## Candida albicans Large ribosomal subunit protein eL43 (RPL43A) [A0A1D8PP14]

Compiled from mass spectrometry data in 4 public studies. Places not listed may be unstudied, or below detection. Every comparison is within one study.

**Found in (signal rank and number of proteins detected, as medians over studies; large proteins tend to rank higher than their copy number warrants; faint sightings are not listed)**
• cultured cells	no. 130 of 3600 (3 studies, 100 to 140)
• bone marrow-derived macrophages (Mus musculus with Candida albicans)	no. 960 of 9300 (1 study)

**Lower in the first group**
• Candida albicans SC5314 cells; Lee medium vs YNB minimal medium: 1.9-fold (n=4)
• Candida albicans cells; 15 min copper stress vs before copper, wild type: 1.5-fold (n=3)